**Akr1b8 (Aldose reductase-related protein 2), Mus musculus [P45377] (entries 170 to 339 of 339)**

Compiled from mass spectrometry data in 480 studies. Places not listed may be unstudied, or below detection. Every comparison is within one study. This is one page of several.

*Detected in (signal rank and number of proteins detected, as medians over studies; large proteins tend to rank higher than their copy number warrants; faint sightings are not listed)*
fetal liver HSPCs  no. 2100 of 3800 (1 study)
alveolar macrophages  no. 2200 of 4000 (1 study)
spleen T cells  no. 2000 of 3300 (1 study)
Th17 cells  no. 1900 of 3100 (1 study)
embryonic cerebral cortex  no. 2500 of 5300 (1 study)
liver  no. 2500 of 5300 (57 studies, middle half 1800 to 3000)
brain  no. 2600 of 5600 (14 studies, middle half 2000 to 3500)
E0771 cells  no. 2800 of 6000 (1 study)
dorsal root ganglion  no. 3400 of 8800 (2 studies, 3400 to 3500)
retina  no. 3200 of 7300 (3 studies, 2800 to 3800)
forearm bone  no. 3000 of 6400 (1 study)
N9 microglia  no. 3000 of 6300 (1 study)
pancreas  no. 3400 of 7900 (1 study)
pelvis  no. 3000 of 6100 (1 study)
reprogrammed hepatocytes  no. 2400 of 3800 (1 study)
retinal progenitor cells  no. 2700 of 4700 (1 study)
right ventricle  no. 2800 of 4900 (2 studies, 2700 to 2800)
left ventricle  no. 2800 of 4900 (3 studies, 520 to 2900)
ventral tegmental area  no. 2300 of 3200 (1 study)
femur  no. 3100 of 6200 (1 study)
forepaw  no. 2300 of 3500 (1 study)
glomerulus  no. 3200 of 6200 (4 studies, 1400 to 3900)
neural stem cells  no. 3500 of 6500 (2 studies, 2100 to 4900)
hematopoietic progenitor cells  no. 3500 of 6600 (1 study)
calvaria  no. 2900 of 4600 (1 study)
prefrontal cortex  no. 3200 of 5100 (1 study)
BMA3.1A7 cells  no. 3400 of 5500 (1 study)
gastruloids  no. 3200 of 5000 (1 study)
striatum  no. 3900 of 7200 (2 studies, 3200 to 4600)
pancreatic islets  no. 4000 of 7200 (4 studies, 340 to 5600)
neuroblastoma tumor  no. 4300 of 8200 (2 studies, 2200 to 6500)
mini-oocytes  no. 3700 of 6000 (1 study)
cardiac outflow tract  no. 3800 of 6200 (1 study)
embryo head  no. 4100 of 7400 (1 study)
hippocampal graft (Homo sapiens with Mus musculus)  no. 4300 of 7600 (1 study)
glomeruli  no. 4900 of 9700 (1 study)
anterior presomitic mesoderm  no. 4500 of 7500 (1 study)
posterior presomitic mesoderm  no. 4600 of 7400 (1 study)
MH22a cells  no. 4200 of 6300 (1 study)
cortical astrocytes  no. 4400 of 6500 (1 study)
colon epithelium (Mus musculus with Citrobacter rodentium)  no. 4300 of 6300 (1 study)
T cells  no. 4700 of 7400 (1 study)
somites  no. 5000 of 7500 (1 study)

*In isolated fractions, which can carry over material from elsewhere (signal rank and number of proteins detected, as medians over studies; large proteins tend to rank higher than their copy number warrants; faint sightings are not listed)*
mesothelial cells, cytosol  no. 73 of 4200 (1 study)
small intestinal epithelial cells, cytosol  no. 91 of 4900 (1 study)
gonadal white adipocytes, culture medium  no. 220 of 6900 (1 study)
pancreatic cancer cells, culture medium  no. 200 of 2800 (1 study)
bone marrow-derived macrophages, culture medium  no. 150 of 1200 (1 study)
cancer-associated fibroblasts, culture medium  no. 390 of 3400 (1 study)
mesothelial cells, membranes  no. 520 of 6000 (1 study)
embryonic fibroblasts, cytoplasm  no. 320 of 2000 (1 study)
lung, nuclear extract  no. 690 of 7400 (1 study)
MC38 cells, culture medium  no. 340 of 1800 (1 study)
brain endothelial cells, culture medium  no. 370 of 2000 (1 study)
C2C12 cells, cytoplasm  no. 730 of 6900 (1 study)
kidney, nuclear extract  no. 820 of 7200 (1 study)
testis, 80S ribosomes  no. 370 of 1300 (1 study)
fibroblasts, culture medium  no. 460 of 1900 (2 studies, 360 to 560)
small intestinal epithelial cells, membranes  no. 850 of 6400 (1 study)
MH-S cells, extracellular vesicles  no. 740 of 4300 (1 study)
iKras PDAC cells, OOPS organic phase  no. 600 of 2600 (1 study)
hepatic stellate cells, cytosol  no. 660 of 3100 (1 study)
gastrocnemius muscle, soluble fraction  no. 840 of 4300 (1 study)
primary myoblasts, cytoplasm  no. 810 of 3800 (1 study)
bone marrow, cytoplasm  no. 1600 of 8000 (1 study)
brain endothelial cells, extracellular vesicles  no. 1300 of 4900 (1 study)
bone marrow, membranes  no. 2500 of 8900 (1 study)

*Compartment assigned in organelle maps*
cytoplasm  liver

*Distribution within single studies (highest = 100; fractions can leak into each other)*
left atrium 100, right atrium 74, right ventricle 21, left ventricle 16
kidney 100, lung 16, thymus 7, spleen 7
blastocyst 100, 4-cell embryo 43, 8-cell embryo 43, morula 41, down to MII oocytes 32
cultured microglia 100, BV-2 cells 97
sciatic nerve 100, dorsal spinal cord 85, paw skin 61, dorsal root ganglion 42
fractions of neural stem cells: cytosol 100, whole 46
fractions of 4T1 cells: small extracellular vesicles 100, motile vesicles 92, large extracellular vesicles 77, 2800 g pellet 36, down to blebbisomes 31

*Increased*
trametinib plus nintedanib (3 days) vs untreated — secreted proteins in concentrated culture supernatant of mouse 9091 pancreatic cancer cells — 2.4× (n=3)
trametinib plus nintedanib (7 days) vs untreated — secreted proteins in concentrated culture supernatant of mouse 9091 pancreatic cancer cells — 1.6× (n=3)
blastocyst vs full-grown oocyte — blastocysts from C57BL/6J female x PWK/PhJ male mice, cultured in vitro from 8-cell embryos vs full-grown oocytes of C57BL/6J female mice — 7× (n=2)
CPT1 inhibitor vs none, both under mTOR inhibitor for 5 days — single pre-implantation mouse embryos — 1.6× (n=4)
germline Ucp1 knockout vs wild type — brown adipose tissue of adult mice — 1.6× (n=8)
high-fat diet vs normal chow diet — interscapular brown adipose tissue of mice — 1.5× (n=4)
DSS-induced colitis vs healthy control — colon of adult C57BL/6 mice — 1.6× (n=2)
lysolecithin lesion at 14 dpi vs no injection — corpus callosum of mice — 1.5× (n=5)
Beng50 vs untreated, wild-type cells — cultured mouse cells with wild-type ZNG1 — 2.3× (n=4)
ZNG1 mutant vs wild type, both with Beng50 — cultured mouse cells with mutant ZNG1 vs cultured mouse cells with wild-type ZNG1 — 2× (n=4)
Hpb infection (day 14) vs naive, in mast cell ST2 cKO mice — duodenum of adult MCPT5Cre x ST2f/f mast cell ST2 conditional knockout mice — 3.2× (n=4)
Dmxl1 and Dmxl2 double knockout vs control sgRNA — conditioned Opti-MEM medium (secretome) of doxycycline-induced Cas9 mouse embryonic fibroblasts — 3.5× (n=5)
24 h of epiblast-like cell induction vs untreated — mouse embryonic stem cells (E14TG2a) differentiated towards epiblast-like cells — 1.8× (n=4)
48 h of epiblast-like cell induction vs untreated — mouse embryonic stem cells (E14TG2a) differentiated towards epiblast-like cells — 1.9× (n=4)
CHIR99021 only (PD0325901 withdrawn) for 1 day vs 2iL — mouse E14Tg2a embryonic stem cells — 2.5× (n=3)
XO vs XX wild type — female 1.8 XX mouse embryonic stem cells — 2.2× (n=6)
Klhl13 and Dusp9 heterozygous deletion vs XX wild type — female 1.8 XX mouse embryonic stem cells — 1.9× (n=6)
Lsd1 knockout vs wild type — mouse CCE embryonic stem cells — 1.7× (n=4)
8 weeks high-fat diet vs 8 weeks regular chow — epididymal visceral white adipose tissue of mice — 7× (n=5)
4 weeks high-fat diet then 4 weeks chow vs 8 weeks regular chow — epididymal visceral white adipose tissue of mice — 9.8× (n=5)
Ctu1 knockout vs control, both with 50 nM rapamycin — mouse EPP2 pancreatic cancer cells with doxycycline-induced Cas9 — 1.5× (n=5)
Elp3 knockout vs control, both with 50 nM rapamycin — mouse EPP2 pancreatic cancer cells with doxycycline-induced Cas9 — 1.6× (n=5)
medium from Atg7 knockout adipocytes vs medium from wild type adipocytes, both on high-fat diet — medium conditioned for 24 h by gonadal white adipose tissue adipocytes from high-fat-diet-fed mice — 4.8× (n=4)
heterozygous Chchd10 mutant knock-in vs wild type — heart tissue of mice — 2.1× (n=4)
Alpk3 W1538X mutant (control AAV9) vs wild type — hearts of adult C57BL/6J mice — 1.9× (n=5)
Rbm20 P635L knock-in vs wild type — NP-40 soluble fraction of left ventricles of 14-17 week old mice — 1.5× (n=6)
Rbm20 R636Q knock-in vs wild type — NP-40 soluble fraction of left ventricles of 14-17 week old mice — 1.5× (n=6)
Keap1 knockdown vs wild type — mitochondria-enriched fractions from early-passage intestinal organoids of C57BL/6 mice — 6.4× (n=3)
differentiated enterocyte-like state (Wnt inhibition with IWP-2) vs crypt-like state (Wnt stimulation with CHIR99021) — mini-gut organoids grown from mouse Lgr5+ intestinal stem cells in Matrigel — 1.6× (n=3)
differentiated (Wnt inhibition, IWP-2) vs crypt-like (Wnt stimulation, CHIR99021) — mini-gut organoids grown in Matrigel from mouse Lgr5+ intestinal stem cells — 1.6× (n=3)
unilateral ureteral obstruction vs sham operation — kidney of adult mice — quantified only in UUO (n=5)
ischemia-reperfusion injury vs sham, both on control diet — kidney of male mice — 1.9× (n=3)
Apc/Smad4 intestinal cancer cachexia vs wild-type littermates, females — liver of C57BL/6N-background mice — 1.4× (n=2)
CCl4 vs olive oil control — liver of male C57BL/6 mice — 1.3× (n=3)
hepatocyte-specific Atg7 knockout vs control — cytoplasmic fraction of livers from 3-month-old C57BL/6 mice — 1.8×
hepatocyte Atg7 knockout with p62 S351A vs control — cytoplasmic fraction of livers from 3-month-old C57BL/6 mice — 2.5×
C26 tumour-bearing cachexia vs PBS control, both vehicle-treated — liver of adult male CD2F1 mice — 1.7× (n=4)
bleomycin-induced fibrosis at day 28 vs healthy day 0 — lung tissue of mice — 2.1× (n=4)
bleomycin (21 days) vs PBS, in wild type — lung of adult C57BL/6J mice — 1.6× (n=3)
R3327-5'A cell injection (lung metastases) vs PBS injection — tumor interstitial fluid from lungs of adult mice — 3.1× (n=5)
Neisseria OMVs (50 µg/mL, 24 h) vs PBS — mouse macrophages in culture — 1.5× (n=3)
day 21 vs day 7 of osteogenic differentiation — matrix vesicles isolated from extracellular matrix of MC3T3-E1 mouse osteoblast cultures — 1.6× (n=3)
osmotic stress (sucrose 450 mosm/L, 24 h) vs control medium, both mock transfected — mouse embryonic fibroblast (MEF) cells — 2.9× (n=5)
osmotic stress (sucrose 450 mosm/L, 24 h) vs control medium, both Bpgm knockdown — mouse embryonic fibroblast (MEF) cells — 1.6× (n=5)
tirapazamine-resistant subline (kept in 5 µM tirapazamine) vs parental line — mouse MH22a hepatoma cells — 1.5× (n=3)
valinomycin vs vehicle — mouse NIH-3T3 fibroblasts — 1.9× (n=3)
Erk1 R84H vs wild-type Erk1, day 3 — NIH3T3 mouse fibroblast stable clones expressing human Erk1 — 1.5× (n=3)
postnatal day 10 vs day 5 — oocytes isolated from mouse ovaries — 4× (n=6)
cerulein-induced acute pancreatitis vs sham — pancreas of mice — 4× (n=6)
DMXAA (4 h) vs DMSO — serum-free conditioned medium of mouse RAW264.7 macrophage cells — 1.7× (n=3)
repeated LPS stimulation (LPS-tolerant) vs single LPS stimulation — serum-free culture medium (secretome) of mouse RAW264.7 macrophages — 2.4× (n=4)
round spermatids vs late diplotene spermatocytes — sorted male germ cells from mouse testis — 1.9× (n=3)
spared nerve injury vs sham surgery, 14 days after — sciatic nerve of 4-week-old female mice — 1.5× (n=5)
imiquimod with vehicle gel vs vehicle gel only — back skin of adult mice — 2.3× (n=6)
hypoxia vs normoxia, wild type — murine T cells — 1.5× (n=4)
NHWD870 (4 mg/kg, 3 weeks) vs untreated — testis of six-week-old male C57 mice — 1.5× (n=3)
high-fat diet vs control diet — visceral white adipose tissue of adult male C57BL/6 mice — 1.9× (n=6)

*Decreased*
leukemia with heterozygous mutant IL7R vs control pro/pre-B cells — sorted CD45-intermediate B220-intermediate IgM-negative pro- and pre-B cell precursors from bone marrow of mice — 1.5× (n=3)
DSS colitis day 10 vs healthy — decellularized extracellular matrix of colon from mice — 1.8× (n=5)
DSS colitis day 80 vs healthy — decellularized extracellular matrix of colon from mice — 2.7× (n=5)
wild-type C. rodentium-attached cells (6 dpi) vs uninfected — EpCAM+ colonic epithelial cells sorted from distal colon of C57BL/6 mice — 1.9× (n=3)
CRM12 C. rodentium-attached cells (6 dpi) vs uninfected — EpCAM+ colonic epithelial cells sorted from distal colon of C57BL/6 mice — 2.4× (n=3)
C. rodentium-attached vs non-attached cells, wild-type infection at 6 dpi — EpCAM+ colonic epithelial cells sorted from distal colon of C57BL/6 mice — 1.4× (n=3)
C. rodentium-attached vs non-attached cells, CRM12 infection at 6 dpi — EpCAM+ colonic epithelial cells sorted from distal colon of C57BL/6 mice — 1.9× (n=3)
oxaliplatin (50 uM, 48 h) vs vehicle — cultured dorsal root ganglion explants of adult wild-type mice — 1.6× (n=4)
CYLD-deficient vs wild-type, day 4 of reprogramming — mouse embryonic fibroblasts and early iPSC colonies during reprogramming with Yamanaka factors — 1.6× (n=3)
wild-type LSD1 rescue vs Lsd1 knockout — mouse CCE embryonic stem cells — 1.5× (n=4)
catalytic-mutant LSD1 (A540E/K662A) rescue vs Lsd1 knockout — mouse CCE embryonic stem cells — 1.5× (n=4)
96 h vs 0 h — mouse embryonic stem cell-derived gastruloids — 1.8× (n=3)
120 h vs 0 h — mouse embryonic stem cell-derived gastruloids — 2.1× (n=3)
72 h vs 0 h — mouse embryonic stem cell-derived gastruloids — 1.6× (n=3)
intermittent time-restricted feeding vs ad libitum feeding, in Bdh1 knockout — mitochondria isolated from hearts of mice — 3× (n=5)
Bud23 knockout (Mck-Cre) vs Cre-negative littermate control — hearts of 26-day-old Bud23 fl/fl mice — 1.6× (n=3)
Kdm5b knockout pool vs wild type, both untreated — immortalized adult-derived mouse microglial (IMG) cells — 1.7× (n=3)
Kdm5b knockout pool vs wild type, both with 50 mM ethanol for 24 h — immortalized adult-derived mouse microglial (IMG) cells — 1.8× (n=3)
LPS (6 h) vs untreated — immortalized mouse macrophages (wild type) — 2× (n=3)
LPS (6 h) vs untreated, in MARCKS knockout cells — immortalized mouse macrophages with CRISPR MARCKS knockout — 1.9× (n=3)
LPS (24 h) vs untreated, in MARCKS knockout cells — immortalized mouse macrophages with CRISPR MARCKS knockout — 1.5× (n=3)
wild-type Citrobacter rodentium infection vs uninfected — intestinal epithelial cells isolated from the colon of mice — 1.8× (n=2)
4 weeks vs 1 week of age — liver of C57BL/6J mice — 2.3× (n=10)
advanced NASH (fibrotic) vs normal — liver of mice — 1.7× (n=8)
APP NL-G-F knock-in vs wild type, 12 months old — CD11b-positive microglia isolated from cerebrum of mice — 1.7× (n=3)
monocytic MDSC vs TAM — purified monocytic myeloid-derived suppressor cells differentiated ex vivo from bone marrow of C57BL/6 mice vs ex vivo differentiated bone marrow-derived myeloid cells of C57BL/6 mice cultured in B16F0-MCSF conditioned medium — 34× (n=3)
Stat3 S727 mutant vs wild type — in vitro differentiated Th17 T cells from mouse — 3.2× (n=4)

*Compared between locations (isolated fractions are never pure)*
secretory progenitors and deep crypt secretory cells vs stem cells — Mus musculus — 2.1× lower (n=3)
dorsal spinal cord vs dorsal root ganglia — Mus musculus — 2× higher (n=6)
kidney vs liver, ZT4 — Mus musculus nuclear extract — 3.7× higher (n=3)
kidney vs liver, ZT7 — Mus musculus nuclear extract — 2.5× higher (n=3)
kidney vs liver, ZT10 — Mus musculus nuclear extract — 4.6× higher (n=3)
left atrium vs left ventricle — heart tissue of mice — 6.1× higher (n=3)
liver vs brain — Mus musculus — 5.4× higher (n=2)
lung vs kidney — Mus musculus — 7× lower (n=3)
lung vs liver, ZT7 — Mus musculus nuclear extract — 4.6× higher (n=3)
right atrium vs right ventricle — heart tissue of mice — 3.4× higher (n=3)
epithelial cell-enriched fraction vs whole jejunum tissue — Mus musculus — 2.2× lower (n=9)